== Sus scrofa NT5DC2 (5'-nucleotidase domain containing 2) [F1SIV9] ==

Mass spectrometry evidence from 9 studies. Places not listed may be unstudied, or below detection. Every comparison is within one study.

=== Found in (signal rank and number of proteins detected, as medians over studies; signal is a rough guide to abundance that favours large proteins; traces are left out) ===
* anterior pituitary cells [#920 of 6400 (1 study)]
* pituitary gland [#2000 of 6400 (1 study)]
* granulosa cells [#2100 of 3700 (2 studies, 1500 to 2700)]
* pancreas [#2900 of 6000 (1 study)]
* liver [#3100 of 5600 (1 study)]
* pancreatic ductal organoids [#4400 of 8300 (1 study)]
* lung [#4200 of 6100 (1 study)]

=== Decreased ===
* 240 days vs 60 days of age, in backfat of Ningxiang barrow pigs: 1.3-fold (n=3)
* 360 days vs 60 days of age, in backfat of Ningxiang barrow pigs: 1.4-fold (n=3)
* born to hyperglycemic mothers vs born to normoglycemic mothers, in liver of 3-day-old wild-type piglets: 1.8-fold (n=9)